JEQ12_010171 F-actin-capping protein subunit beta, Ovis aries [A0A836D7J4]

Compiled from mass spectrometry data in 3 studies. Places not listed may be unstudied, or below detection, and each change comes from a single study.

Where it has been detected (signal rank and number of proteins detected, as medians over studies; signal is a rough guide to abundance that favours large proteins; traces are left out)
- lymphatic muscle cells: #150 of 770 (1 study)
- liver: #580 of 4800 (1 study)

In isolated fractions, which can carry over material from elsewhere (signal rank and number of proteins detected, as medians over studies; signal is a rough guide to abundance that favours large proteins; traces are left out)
- amniotic epithelial cells, culture medium: #470 of 2400 (1 study)